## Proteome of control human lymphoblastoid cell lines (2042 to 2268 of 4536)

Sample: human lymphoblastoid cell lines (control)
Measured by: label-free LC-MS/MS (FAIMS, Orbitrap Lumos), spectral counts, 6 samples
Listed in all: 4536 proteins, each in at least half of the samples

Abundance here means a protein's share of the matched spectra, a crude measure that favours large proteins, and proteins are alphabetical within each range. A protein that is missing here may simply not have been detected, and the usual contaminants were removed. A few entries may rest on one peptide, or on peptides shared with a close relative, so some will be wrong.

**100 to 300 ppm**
Aladin (AAAS); Acetoacetyl-CoA synthetase (AACS); AP2-associated protein kinase 1 (AAK1); Alanine--tRNA ligase, mitochondrial (AARS2); Short-chain specific acyl-CoA dehydrogenase, mitochondrial (ACADS); Malonate--CoA ligase ACSF3, mitochondrial (ACSF3); Actin, alpha cardiac muscle 1 (ACTC1); ADP-dependent glucokinase (ADPGK); RAC-beta serine/threonine-protein kinase (AKT2); tRNA endonuclease ANKZF1 (ANKZF1); AP-1 complex subunit gamma-like 2 (AP1G2); AP-2 complex subunit alpha-2 (AP2A2); DCC-interacting protein 13-alpha (APPL1); RNA helicase aquarius (AQR); ADP-ribosylation factor 5 (ARF5); ADP-ribosylation factor GTPase-activating protein 1 (ARFGAP1); Rho GTPase-activating protein 4 (ARHGAP4); AT-rich interactive domain-containing protein 1B (ARID1B); Armadillo repeat-containing protein 8 (ARMC8); Acid ceramidase (ASAH1); Histone chaperone ASF1A (ASF1A); Argininosuccinate lyase (ASL); Outer mitochondrial transmembrane helix translocase (ATAD1); Atlastin-2 (ATL2); Sodium/potassium-transporting ATPase subunit beta-3 (ATP1B3).
ATP synthase F(0) complex subunit g, mitochondrial (ATP5MG); V-type proton ATPase subunit G 1 (ATP6V1G1); BRISC and BRCA1-A complex member 1 (BABAM1); Pre-mRNA-splicing factor SPF27 (BCAS2); B-cell lymphoma/leukemia 10 (BCL10); Bcl-2-like protein 13 (BCL2L13); Flavin reductase (NADPH) (BLVRB); BLOC-1-related complex subunit 6 (BORCS6); Ribosome biogenesis protein BRX1 homolog (BRIX1); Ester hydrolase C11orf54 (C11orf54); UPF0449 protein C19orf25 (C19orf25); Uncharacterized protein C7orf50 (C7orf50); Calpain-2 catalytic subunit (CAPN2); Caspase-7 (CASP7); E3 ubiquitin-protein ligase CBL (CBL); G2/mitotic-specific cyclin-B1 (CCNB1); Cell division cycle protein 16 homolog (CDC16); Cell division cycle protein 27 homolog (CDC27); Coiled-coil-helix-coiled-coil-helix domain-containing protein 5 (CHCHD5); CLIP-associating protein 2 (CLASP2); Chloride channel CLIC-like protein 1 (CLCC1); Bifunctional coenzyme A synthase (COASY); Conserved oligomeric Golgi complex subunit 2 (COG2); COMM domain-containing protein 3 (COMMD3); Coatomer subunit gamma-2 (COPG2).
COP9 signalosome complex subunit 8 (COPS8); Coatomer subunit zeta-1 (COPZ1); Heme A synthase COX15 (COX15); Casein kinase I isoform alpha (CSNK1A1); Transcriptional repressor CTCF (CTCF); Catenin alpha-1 (CTNNA1); Catenin delta-1 (CTNND1); Pro-cathepsin H (CTSH); Cathepsin S (CTSS); Pre-mRNA-splicing factor CWC22 homolog (CWC22); NADPH oxidase 2 (CYBB); DDRGK domain-containing protein 1 (DDRGK1); D-dopachrome decarboxylase (DDT); C-myc promoter-binding protein (DENND4A); Delta(24)-sterol reductase (DHCR24); Endoribonuclease Dicer (DICER1); Dynein axonemal assembly factor 5 (DNAAF5); Dr1-associated corepressor (DRAP1); D-aminoacyl-tRNA deacylase 1 (DTD1); Probable rRNA-processing protein EBP2 (EBNA1BP2); Endothelial differentiation-related factor 1 (EDF1); Translation initiation factor eIF2B subunit beta (EIF2B2); Eukaryotic translation initiation factor 4E type 2 (EIF4E2); EARP and GARP complex-interacting protein 1 (EIPR1); Elongator complex protein 2 (ELP2).
Echinoderm microtubule-associated protein-like 3 (EML3); Exosome complex component RRP4 (EXOSC2); Protein FAM107B (FAM107B); Protein FAM50A (FAM50A/FAM50B); F-box only protein 6 (FBXO6); FAD synthase (FLAD1); Flotillin-1 (FLOT1); ARF GTPase-activating protein GIT2 (GIT2); Glycerol kinase (GK); Glomulin (GLMN); Cytokine-like nuclear factor N-PAC (GLYR1); Phospholipid hydroperoxide glutathione peroxidase GPX4 (GPX4); General transcription factor IIE subunit 1 (GTF2E1); General transcription factor 3C polypeptide 5 (GTF3C5); Very-long-chain (3R)-3-hydroxyacyl-CoA dehydratase 3 (HACD3); High mobility group protein HMG-I/HMG-Y (HMGA1); High mobility group protein B3 (HMGB3); Non-histone chromosomal protein HMG-14 (HMGN1); Intercellular adhesion molecule 3 (ICAM3); Immunoglobulin-binding protein 1 (IGBP1); Inhibitor of nuclear factor kappa-B kinase-interacting protein (IKBIP); Inhibitor of nuclear factor kappa-B kinase subunit beta (IKBKB); Integrin beta-1 (ITGB1); Integrin beta-2 (ITGB2); Lysine-specific histone demethylase 1A (KDM1A).
Alpha-ketoglutarate dehydrogenase component 4 (KGD4); La-related protein 7 (LARP7); DNA ligase 3 (LIG3); U6 snRNA-associated Sm-like protein LSm4 (LSM4); Protein mago nashi homolog 2 (MAGOHB/MAGOH); Dual specificity mitogen-activated protein kinase kinase 2 (MAP2K2); MAP kinase-activated protein kinase 2 (MAPKAPK2); 7SK snRNA methylphosphate capping enzyme (MEPCE); tRNA (guanine-N(7)-)-methyltransferase (METTL1); Microfibrillar-associated protein 1 (MFAP1); Melanoma inhibitory activity protein 2 (MIA2); Transport and Golgi organization protein 1 homolog (MIA3); Mitotic deacetylase-associated SANT domain protein (MIDEAS); Protein MIX23 (MIX23); DNA mismatch repair protein Mlh1 (MLH1); MOB kinase activator 1A (MOB1A/MOB1B); MOB kinase activator 3A (MOB3A); Mannose-6-phosphate isomerase (MPI); Large ribosomal subunit protein uL14m (MRPL14); Large ribosomal subunit protein bL19m (MRPL19); Large ribosomal subunit protein bL20m (MRPL20); Large ribosomal subunit protein mL44 (MRPL44); Small ribosomal subunit protein uS15m (MRPS15); Small ribosomal subunit protein mS25 (MRPS25); Small ribosomal subunit protein uS7m (MRPS7).
Cytochrome c oxidase subunit 2 (MT-CO2); S-methyl-5'-thioadenosine phosphorylase (MTAP); Myeloid differentiation primary response protein MyD88 (MYD88); Myeloid-derived growth factor (MYDGF); Neurocalcin-delta (NCALD); Nicastrin (NCSTN); NADH dehydrogenase [ubiquinone] 1 alpha subcomplex subunit 12 (NDUFA12); NADH dehydrogenase [ubiquinone] 1 alpha subcomplex subunit 7 (NDUFA7); NADH dehydrogenase [ubiquinone] iron-sulfur protein 6, mitochondrial (NDUFS6); NADH dehydrogenase [ubiquinone] iron-sulfur protein 8, mitochondrial (NDUFS8); Ribosome quality control complex subunit NEMF (NEMF); MKI67 FHA domain-interacting nucleolar phosphoprotein (NIFK); Nipped-B-like protein (NIPBL); Cancer-related nucleoside-triphosphatase (NTPCR); Cytosolic Fe-S cluster assembly factor NUBP1 (NUBP1); Nucleoporin p58/p45 (NUP58); OCIA domain-containing protein 2 (OCIAD2); Ubiquitin thioesterase otulin (OTULIN); Poly(A)-specific ribonuclease PARN (PARN); Beta-parvin (PARVB); Astrocytic phosphoprotein PEA-15 (PEA15); Prefoldin subunit 6 (PFDN6); Glycerol-3-phosphate phosphatase (PGP); Phosphorylated adapter RNA export protein (PHAX); Phosphatidylinositol-binding clathrin assembly protein (PICALM).
Phosphatidylinositol 3-kinase catalytic subunit type 3 (PIK3C3); Phosphoinositide 3-kinase regulatory subunit 6 (PIK3R6); PIN2/TERF1-interacting telomerase inhibitor 1 (PINX1); Phosphatidylinositol transfer protein alpha isoform (PITPNA); Bifunctional polynucleotide phosphatase/kinase (PNKP); Patatin-like phospholipase domain-containing protein 6 (PNPLA6); DNA-directed RNA polymerases I, II, and III subunit RPABC3 (POLR2H); Serine/threonine-protein phosphatase PP1-beta catalytic subunit (PPP1CB); Protein phosphatase 3 catalytic subunit alpha (PPP3CA); Serine/threonine-protein phosphatase 4 catalytic subunit (PPP4C); Prolactin regulatory element-binding protein (PREB); Serine/threonine-protein kinase PRP4 homolog (PRPF4B); Proteasome assembly chaperone 2 (PSMG2); Parathymosin (PTMS); Putative peptidyl-tRNA hydrolase PTRHD1 (PTRHD1); Pseudouridylate synthase 7 homolog (PUS7); Ras-related protein Rab-27A (RAB27A); Ras-related protein Rab-9A (RAB9A); Ras-related C3 botulinum toxin substrate 2 (RAC2); Ras-related protein Rap-2c (RAP2C); RNA-binding protein 33 (RBM33); Ribosomal oxygenase 2 (RIOX2); RNA-binding protein with serine-rich domain 1 (RNPS1); Replication protein A 14 kDa subunit (RPA3); Large ribosomal subunit protein eL21 (RPL21).
Large ribosomal subunit protein uL15 (RPL27A); Ribosomal protein S6 kinase alpha-1 (RPS6KA1); Protein S100-A11 (S100A11); Sterile alpha motif domain-containing protein 9-like (SAMD9L); Retinoid-inducible serine carboxypeptidase (SCPEP1); Translocation protein SEC62 (SEC62); Actin-histidine N-methyltransferase (SETD3); Sphingosine-1-phosphate lyase 1 (SGPL1); Signal-induced proliferation-associated 1-like protein 1 (SIPA1L1); Signaling lymphocytic activation molecule (SLAMF1); Mitochondrial dicarboxylate carrier (SLC25A10); Solute carrier family 2, facilitated glucose transporter member 1 (SLC2A1); Small acidic protein (SMAP); Stromal membrane-associated protein 2 (SMAP2); U1 small nuclear ribonucleoprotein A (SNRPA); Small nuclear ribonucleoprotein Sm D1 (SNRPD1); NHP2-like protein 1 (SNU13); Sorting nexin-12 (SNX12); Sorting nexin-6 (SNX6); Sorting nexin-8 (SNX8); SPATS2-like protein (SPATS2L); Serine palmitoyltransferase 1 (SPTLC1); Serine/arginine-rich splicing factor 11 (SRSF11); Syntaxin-binding protein 3 (STXBP3); Succinate--CoA ligase [ADP/GDP-forming] subunit alpha, mitochondrial (SUCLG1).
SURP and G-patch domain-containing protein 2 (SUGP2); Synaptogyrin-2 (SYNGR2); Threonine--tRNA ligase, mitochondrial (TARS2); Ribosome quality control complex subunit TCF25 (TCF25); Tyrosyl-DNA phosphodiesterase 2 (TDP2); Telomere length regulation protein TEL2 homolog (TELO2); Testis-expressed protein 264 (TEX264); Trans-Golgi network integral membrane protein 2 (TGOLN2); Nucleolysin TIAR (TIAL1); Calcium load-activated calcium channel (TMCO1); Targeting protein for Xklp2 (TPX2); Trafficking protein particle complex subunit 3 (TRAPPC3); Trafficking protein particle complex subunit 4 (TRAPPC4); Pachytene checkpoint protein 2 homolog (TRIP13); Thioredoxin reductase 2, mitochondrial (TXNRD2); UDP-N-acetylhexosamine pyrophosphorylase (UAP1); Ubiquitin domain-containing protein UBFD1 (UBFD1); Ubiquilin-2 (UBQLN2); Vesicle transport through interaction with t-SNAREs homolog 1B (VTI1B); WASH complex subunit 5 (WASHC5); WD repeat and FYVE domain-containing protein 1 (WDFY1); WD repeat-containing protein 5 (WDR5); Protein YIPF3 (YIPF3); Synaptobrevin homolog YKT6 (YKT6); YTH domain-containing family protein 2 (YTHDF2).
Nuclear-interacting partner of ALK (ZC3HC1); Cytoplasmic 60S subunit biogenesis factor ZNF622 (ZNF622).